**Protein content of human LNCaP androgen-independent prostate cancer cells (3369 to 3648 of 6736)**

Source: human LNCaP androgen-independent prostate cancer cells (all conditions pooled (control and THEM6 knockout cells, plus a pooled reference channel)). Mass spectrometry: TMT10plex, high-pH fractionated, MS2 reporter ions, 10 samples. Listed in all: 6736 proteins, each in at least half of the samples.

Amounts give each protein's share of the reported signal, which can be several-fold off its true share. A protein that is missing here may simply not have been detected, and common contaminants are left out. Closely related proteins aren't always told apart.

- RMND1, Required for meiotic nuclear division protein 1 homolog: 29 ppm
- HELZ, Probable helicase with zinc finger domain: 29 ppm
- POLR2G, DNA-directed RNA polymerase II subunit RPB7: 29 ppm
- MRPL58, Large ribosomal subunit protein mL62: 29 ppm
- DUSP23, Dual specificity protein phosphatase 23: 29 ppm
- VAC14, Protein VAC14 homolog: 29 ppm
- LAGE3, EKC/KEOPS complex subunit LAGE3: 29 ppm
- F11R, Junctional adhesion molecule A: 29 ppm
- FNBP1, Formin-binding protein 1: 29 ppm
- KPNA6, Importin subunit alpha-7: 29 ppm
- MED12, Mediator of RNA polymerase II transcription subunit 12: 29 ppm
- SLC25A20, Mitochondrial carnitine/acylcarnitine carrier protein: 28 ppm
- USP28, Ubiquitin carboxyl-terminal hydrolase 28: 28 ppm
- BAZ2A, Bromodomain adjacent to zinc finger domain protein 2A: 28 ppm
- RRP7A, Ribosomal RNA-processing protein 7 homolog A: 28 ppm
- UBAC2, Ubiquitin-associated domain-containing protein 2: 28 ppm
- WASH3P/WASH2P/WASH6P/…, Putative WAS protein family homolog 3: 28 ppm
- AURKB, Aurora kinase B: 28 ppm
- ADARB1, Double-stranded RNA-specific editase 1: 28 ppm
- BCAS2, Pre-mRNA-splicing factor SPF27: 28 ppm
- LLGL1, Lethal(2) giant larvae protein homolog 1: 28 ppm
- BOLA2, BolA-like protein 2: 28 ppm
- HPSE, Heparanase: 28 ppm
- FOXK2, Forkhead box protein K2: 28 ppm
- COMMD5, COMM domain-containing protein 5: 28 ppm
- ELMO3, Engulfment and cell motility protein 3: 28 ppm
- CSNK2B, Casein kinase II subunit beta: 28 ppm
- SLC1A5, Neutral amino acid transporter B(0): 28 ppm
- DNAJC16, DnaJ homolog subfamily C member 16: 28 ppm
- QTRT2, Queuine tRNA-ribosyltransferase accessory subunit 2: 28 ppm
- COMMD4, COMM domain-containing protein 4: 28 ppm
- GTF2H2C/GTF2H2, General transcription factor IIH subunit 2-like protein: 28 ppm
- CERT1, Ceramide transfer protein: 28 ppm
- SGPP1, Sphingosine-1-phosphate phosphatase 1: 28 ppm
- MRPL21, Large ribosomal subunit protein bL21m: 28 ppm
- RBL1, Retinoblastoma-like protein 1: 28 ppm
- HP1BP3, Heterochromatin protein 1-binding protein 3: 28 ppm
- ZNRD2, Protein ZNRD2: 28 ppm
- SSNA1, Microtubule nucleation factor SSNA1: 28 ppm
- GINS4, DNA replication complex GINS protein SLD5: 28 ppm
- TEX264, Testis-expressed protein 264: 28 ppm
- SCCPDH, Saccharopine dehydrogenase-like oxidoreductase: 28 ppm
- TUT1, Speckle targeted PIP5K1A-regulated poly(A) polymerase: 28 ppm
- DTNB/DTNA, Dystrobrevin beta: 28 ppm
- RAMAC, RNA guanine-N7 methyltransferase activating subunit: 28 ppm
- SUDS3, Sin3 histone deacetylase corepressor complex component SDS3: 28 ppm
- RAPGEF6, Rap guanine nucleotide exchange factor 6: 28 ppm
- PDCD6, Programmed cell death protein 6: 28 ppm
- MEN1, Menin: 28 ppm
- PTK2, Focal adhesion kinase 1: 28 ppm
- MAPK3, Mitogen-activated protein kinase 3: 28 ppm
- SCPEP1, Retinoid-inducible serine carboxypeptidase: 28 ppm
- EI24, Etoposide-induced protein 2.4 homolog: 28 ppm
- PIK3R2, Phosphatidylinositol 3-kinase regulatory subunit beta: 28 ppm
- NUBP1, Cytosolic Fe-S cluster assembly factor NUBP1: 28 ppm
- ZNF280C, Zinc finger protein 280C: 28 ppm
- METTL3, N(6)-adenosine-methyltransferase catalytic subunit METTL3: 28 ppm
- ERGIC3, Endoplasmic reticulum-Golgi intermediate compartment protein 3: 28 ppm
- SLC44A1, Choline transporter-like protein 1: 28 ppm
- NDUFA6, NADH dehydrogenase [ubiquinone] 1 alpha subcomplex subunit 6: 28 ppm
- PPP1R2/PPP1R2B, Protein phosphatase inhibitor 2: 28 ppm
- GLA, Alpha-galactosidase A: 28 ppm
- EIF4E2, Eukaryotic translation initiation factor 4E type 2: 28 ppm
- PCYOX1L, Prenylcysteine oxidase 1-like: 28 ppm
- TOMM7, Mitochondrial import receptor subunit TOM7 homolog: 27 ppm
- PAIP2, Polyadenylate-binding protein-interacting protein 2: 27 ppm
- SRCAP, Helicase SRCAP: 27 ppm
- NT5C, 5'(3')-deoxyribonucleotidase, cytosolic type: 27 ppm
- CNN2, Calponin-2: 27 ppm
- FOXO3, Forkhead box protein O3: 27 ppm
- ERCC4, DNA repair endonuclease XPF: 27 ppm
- TMEM38B, Trimeric intracellular cation channel type B: 27 ppm
- NUDCD2, NudC domain-containing protein 2: 27 ppm
- PDK1, [Pyruvate dehydrogenase (acetyl-transferring)] kinase isozyme 1, mitochondrial: 27 ppm
- ACAD8, Isobutyryl-CoA dehydrogenase, mitochondrial: 27 ppm
- TK1, Thymidine kinase, cytosolic: 27 ppm
- MED24, Mediator of RNA polymerase II transcription subunit 24: 27 ppm
- SMAP1, Stromal membrane-associated protein 1: 27 ppm
- ALDH16A1, Aldehyde dehydrogenase family 16 member A1: 27 ppm
- FDX1, Adrenodoxin, mitochondrial: 27 ppm
- NUF2, Kinetochore protein Nuf2: 27 ppm
- SLIRP, SRA stem-loop-interacting RNA-binding protein, mitochondrial: 27 ppm
- CRIP2, Cysteine-rich protein 2: 27 ppm
- ZER1, Protein zer-1 homolog: 27 ppm
- GPX8, Probable glutathione peroxidase 8: 27 ppm
- CNOT3, CCR4-NOT transcription complex subunit 3: 27 ppm
- IFT81, Intraflagellar transport protein 81 homolog: 27 ppm
- LAS1L, Ribosomal biogenesis protein LAS1L: 27 ppm
- PHF12, PHD finger protein 12: 27 ppm
- SKIC2, Superkiller complex protein 2: 27 ppm
- HARS2, Histidine--tRNA ligase, mitochondrial: 27 ppm
- SRGAP1, SLIT-ROBO Rho GTPase-activating protein 1: 27 ppm
- SMG6, Telomerase-binding protein EST1A: 27 ppm
- ASF1A, Histone chaperone ASF1A: 27 ppm
- PISD, Phosphatidylserine decarboxylase proenzyme, mitochondrial: 27 ppm
- HLCS, Biotin--protein ligase: 27 ppm
- CDC7, Cell division cycle 7-related protein kinase: 27 ppm
- MTR, Methionine synthase: 27 ppm
- PPP2R5C, Serine/threonine-protein phosphatase 2A 56 kDa regulatory subunit gamma isoform: 27 ppm
- NCDN, Neurochondrin: 27 ppm
- GSK3B, Glycogen synthase kinase-3 beta: 27 ppm
- SFT2D3, Vesicle transport protein SFT2C: 27 ppm
- EML2, Echinoderm microtubule-associated protein-like 2: 27 ppm
- TYMP, Thymidine phosphorylase: 27 ppm
- ECSIT, Evolutionarily conserved signaling intermediate in Toll pathway, mitochondrial: 27 ppm
- RBM42, RNA-binding protein 42: 27 ppm
- SF3B6, Splicing factor 3B subunit 6: 27 ppm
- MAL2, Protein MAL2: 27 ppm
- ABCB4, Phosphatidylcholine translocator ABCB4: 27 ppm
- HPF1, Histone PARylation factor 1: 27 ppm
- UBAC1, Ubiquitin-associated domain-containing protein 1: 27 ppm
- TIMM21, Mitochondrial import inner membrane translocase subunit Tim21: 27 ppm
- ABCD1, ATP-binding cassette sub-family D member 1: 27 ppm
- DDX47, Probable ATP-dependent RNA helicase DDX47: 27 ppm
- NMT2, Glycylpeptide N-tetradecanoyltransferase 2: 27 ppm
- KYAT3, Kynurenine--oxoglutarate transaminase 3: 27 ppm
- BIRC2, Baculoviral IAP repeat-containing protein 2: 27 ppm
- SYNRG, Synergin gamma: 27 ppm
- PPP4R3B, Serine/threonine-protein phosphatase 4 regulatory subunit 3B: 27 ppm
- MTMR1, Phosphatidylinositol-3-phosphate phosphatase MTMR1: 27 ppm
- SIN3B, Paired amphipathic helix protein Sin3b: 27 ppm
- SDF2L1, Stromal cell-derived factor 2-like protein 1: 27 ppm
- TRAPPC1, Trafficking protein particle complex subunit 1: 27 ppm
- ADPRS, ADP-ribosylhydrolase ARH3: 27 ppm
- CD63, CD63 antigen: 27 ppm
- UGT2B10/UGT2B28/UGT2B7, UDP-glucuronosyltransferase 2B10: 27 ppm
- DPP4, Dipeptidyl peptidase 4: 27 ppm
- MRPL4, Large ribosomal subunit protein uL4m: 27 ppm
- ARMCX3, Armadillo repeat-containing X-linked protein 3: 27 ppm
- TMEM41B, Transmembrane protein 41B: 27 ppm
- ZWINT, Outer kinetochore KNL1 complex subunit ZWINT: 26 ppm
- SESN3, Sestrin-3: 26 ppm
- IL1RN, Interleukin-1 receptor antagonist protein: 26 ppm
- WDR43, WD repeat-containing protein 43: 26 ppm
- DDRGK1, DDRGK domain-containing protein 1: 26 ppm
- RRAGC/RRAGD, Ras-related GTP-binding protein C: 26 ppm
- PHAX, Phosphorylated adapter RNA export protein: 26 ppm
- RASSF3, Ras association domain-containing protein 3: 26 ppm
- ERCC3, General transcription and DNA repair factor IIH helicase/translocase subunit XPB: 26 ppm
- EVPL, Envoplakin: 26 ppm
- ACSM3, Acyl-coenzyme A synthetase ACSM3, mitochondrial: 26 ppm
- ABT1, Activator of basal transcription 1: 26 ppm
- POLE3, DNA polymerase epsilon subunit 3: 26 ppm
- CCDC9, Coiled-coil domain-containing protein 9: 26 ppm
- HAUS8, HAUS augmin-like complex subunit 8: 26 ppm
- COL6A1, Collagen alpha-1(VI) chain: 26 ppm
- AMOT, Angiomotin: 26 ppm
- KIFC1, Kinesin-like protein KIFC1: 26 ppm
- ALG3, Dol-P-Man:Man(5)GlcNAc(2)-PP-Dol alpha-1,3-mannosyltransferase: 26 ppm
- TOMM5, Mitochondrial import receptor subunit TOM5 homolog: 26 ppm
- KAT8, Histone acetyltransferase KAT8: 26 ppm
- ZNF143, Zinc finger protein 143: 26 ppm
- ANAPC2, Anaphase-promoting complex subunit 2: 26 ppm
- UEVLD, Ubiquitin-conjugating enzyme E2 variant 3: 26 ppm
- NARS2, Asparaginyl-tRNA synthetase: 26 ppm
- U2AF1, Splicing factor U2AF 35 kDa subunit: 26 ppm
- NDUFB6, NADH dehydrogenase [ubiquinone] 1 beta subcomplex subunit 6: 26 ppm
- CENPB, Major centromere autoantigen B: 26 ppm
- CDK16, Cyclin-dependent kinase 16: 26 ppm
- CTSA, Lysosomal protective protein: 26 ppm
- PHC3, Polyhomeotic-like protein 3: 26 ppm
- VPS72, Vacuolar protein sorting-associated protein 72 homolog: 26 ppm
- PUS3, tRNA pseudouridine(38/39) synthase: 26 ppm
- XPC, DNA repair protein complementing XP-C cells: 26 ppm
- TIMM50, Mitochondrial import inner membrane translocase subunit TIM50: 26 ppm
- MED25, Mediator of RNA polymerase II transcription subunit 25: 26 ppm
- PRXL2B, Prostamide/prostaglandin F synthase: 26 ppm
- GMPR2, GMP reductase 2: 26 ppm
- LNPK, Endoplasmic reticulum junction formation protein lunapark: 26 ppm
- PRPS2, Ribose-phosphate pyrophosphokinase 2: 26 ppm
- PNPLA6, Patatin-like phospholipase domain-containing protein 6: 26 ppm
- ZMIZ1, Zinc finger MIZ domain-containing protein 1: 26 ppm
- MAPKAPK3, MAP kinase-activated protein kinase 3: 26 ppm
- PHF8, Histone lysine demethylase PHF8: 26 ppm
- MSH6, DNA mismatch repair protein Msh6: 26 ppm
- RBIS, Ribosomal biogenesis factor: 26 ppm
- RAB17, Ras-related protein Rab-17: 26 ppm
- PDCL, Phosducin-like protein: 26 ppm
- MRPL14, Large ribosomal subunit protein uL14m: 26 ppm
- STEEP1, STING ER exit protein: 26 ppm
- NIT1, Deaminated glutathione amidase: 26 ppm
- SYTL4, Synaptotagmin-like protein 4: 26 ppm
- ANP32E, Acidic leucine-rich nuclear phosphoprotein 32 family member E: 26 ppm
- RHOT2, Mitochondrial Rho GTPase 2: 26 ppm
- RAB3D, Ras-related protein Rab-3D: 26 ppm
- CPOX, Oxygen-dependent coproporphyrinogen-III oxidase, mitochondrial: 26 ppm
- PACSIN1, Protein kinase C and casein kinase substrate in neurons protein 1: 26 ppm
- CDYL, Chromodomain Y-like protein: 26 ppm
- PRPSAP1, Phosphoribosyl pyrophosphate synthase-associated protein 1: 26 ppm
- SLC12A9, Solute carrier family 12 member 9: 26 ppm
- NECTIN4, Nectin-4: 26 ppm
- RHOT1, Mitochondrial Rho GTPase 1: 25 ppm
- TXNL4B, Thioredoxin-like protein 4B: 25 ppm
- TRIM26, Tripartite motif-containing protein 26: 25 ppm
- GABPA, GA-binding protein alpha chain: 25 ppm
- SEPSECS, O-phosphoseryl-tRNA(Sec) selenium transferase: 25 ppm
- CD276, CD276 antigen: 25 ppm
- ZZEF1, Zinc finger ZZ-type and EF-hand domain-containing protein 1: 25 ppm
- ZMYM2, Zinc finger MYM-type protein 2: 25 ppm
- SEPTIN6, Septin-6: 25 ppm
- EAF1, ELL-associated factor 1: 25 ppm
- ENTPD2, Ectonucleoside triphosphate diphosphohydrolase 2: 25 ppm
- CCDC91, Coiled-coil domain-containing protein 91: 25 ppm
- AAAS, Aladin: 25 ppm
- ARF5, ADP-ribosylation factor 5: 25 ppm
- KIF3A, Kinesin-like protein KIF3A: 25 ppm
- SUN2, SUN domain-containing protein 2: 25 ppm
- WIPF2, WAS/WASL-interacting protein family member 2: 25 ppm
- TOR1B, Torsin-1B: 25 ppm
- STK25, Serine/threonine-protein kinase 25: 25 ppm
- IRF6, Interferon regulatory factor 6: 25 ppm
- UBE2G1, Ubiquitin-conjugating enzyme E2 G1: 25 ppm
- BHLHA15, Class A basic helix-loop-helix protein 15: 25 ppm
- TOR1AIP2, Torsin-1A-interacting protein 2: 25 ppm
- CCNA2, Cyclin-A2: 25 ppm
- TRAM1, Translocating chain-associated membrane protein 1: 25 ppm
- HACL1, 2-hydroxyacyl-CoA lyase 1: 25 ppm
- TSEN2, tRNA-splicing endonuclease subunit Sen2: 25 ppm
- N4BP1, NEDD4-binding protein 1: 25 ppm
- FAHD2A/FAHD2B, Oxaloacetate tautomerase FAHD2A, mitochondrial: 25 ppm
- SHOC2, Leucine-rich repeat protein SHOC-2: 25 ppm
- HAGH, Hydroxyacylglutathione hydrolase, mitochondrial: 25 ppm
- SCAPER, S phase cyclin A-associated protein in the endoplasmic reticulum: 25 ppm
- EPB41L5, Band 4.1-like protein 5: 25 ppm
- ZC3H8, Zinc finger CCCH domain-containing protein 8: 25 ppm
- SELENOH, Selenoprotein H: 25 ppm
- OGFOD1, Prolyl 3-hydroxylase OGFOD1: 25 ppm
- LSM12, Protein LSM12: 25 ppm
- CRYAB, Alpha-crystallin B chain: 25 ppm
- DHRS7B, Dehydrogenase/reductase SDR family member 7B: 25 ppm
- MEMO1, Protein MEMO1: 25 ppm
- UBR7, Putative E3 ubiquitin-protein ligase UBR7: 25 ppm
- USP48, Ubiquitin carboxyl-terminal hydrolase 48: 25 ppm
- AP3M1, AP-3 complex subunit mu-1: 25 ppm
- SPEN, Msx2-interacting protein: 25 ppm
- CMC2, COX assembly mitochondrial protein 2 homolog: 25 ppm
- NAAA, N-acylethanolamine-hydrolyzing acid amidase: 25 ppm
- ACYP1, Acylphosphatase-1: 25 ppm
- SDSL, Serine dehydratase-like: 25 ppm
- HAUS5, HAUS augmin-like complex subunit 5: 25 ppm
- SPC24, Kinetochore protein Spc24: 25 ppm
- DSCC1, Sister chromatid cohesion protein DCC1: 25 ppm
- ARPC5L, Actin-related protein 2/3 complex subunit 5-like protein: 25 ppm
- BCAM, Basal cell adhesion molecule: 25 ppm
- GIT1, ARF GTPase-activating protein GIT1: 25 ppm
- SLC44A2, Choline transporter-like protein 2: 25 ppm
- VIPAS39, Spermatogenesis-defective protein 39 homolog: 25 ppm
- CLSTN1, Calsyntenin-1: 25 ppm
- APOBEC3B, DNA dC->dU-editing enzyme APOBEC-3B: 25 ppm
- SCLY, Selenocysteine lyase: 25 ppm
- ARL6IP4, ADP-ribosylation factor-like protein 6-interacting protein 4: 25 ppm
- EPN3, Epsin-3: 25 ppm
- ZDHHC13, Palmitoyltransferase ZDHHC13: 25 ppm
- FMR1, Fragile X messenger ribonucleoprotein 1: 25 ppm
- CHAC2, Glutathione-specific gamma-glutamylcyclotransferase 2: 24 ppm
- CTNNBL1, Beta-catenin-like protein 1: 24 ppm
- RPS6KA4, Ribosomal protein S6 kinase alpha-4: 24 ppm
- KHDRBS3, KH domain-containing, RNA-binding, signal transduction-associated protein 3: 24 ppm
- PIN1, Peptidyl-prolyl cis-trans isomerase NIMA-interacting 1: 24 ppm
- MAP7D1, MAP7 domain-containing protein 1: 24 ppm
- NCS1, Neuronal calcium sensor 1: 24 ppm
- DCTN5, Dynactin subunit 5: 24 ppm
- NMT1, Glycylpeptide N-tetradecanoyltransferase 1: 24 ppm
- ERLEC1, Endoplasmic reticulum lectin 1: 24 ppm
- SECISBP2L, Selenocysteine insertion sequence-binding protein 2-like: 24 ppm
- EIF3K, Eukaryotic translation initiation factor 3 subunit K: 24 ppm
- SFSWAP, Splicing factor, suppressor of white-apricot homolog: 24 ppm
- GABARAP, Gamma-aminobutyric acid receptor-associated protein: 24 ppm
- EHMT1, Histone-lysine N-methyltransferase EHMT1: 24 ppm
- STK39, STE20/SPS1-related proline-alanine-rich protein kinase: 24 ppm
- GINS2, DNA replication complex GINS protein PSF2: 24 ppm
- SMAD4, Mothers against decapentaplegic homolog 4: 24 ppm
- TPM1, Tropomyosin alpha-1 chain: 24 ppm
- SFXN4, Sideroflexin-4: 24 ppm
- MTCH1, Mitochondrial carrier homolog 1: 24 ppm
- LCMT2, tRNA wybutosine-synthesizing protein 4: 24 ppm
- PIK3R4, Phosphoinositide 3-kinase regulatory subunit 4: 24 ppm
- SIGMAR1, Sigma non-opioid intracellular receptor 1: 24 ppm
- CHEK1, Serine/threonine-protein kinase Chk1: 24 ppm
- SULT2B1, Sulfotransferase 2B1: 24 ppm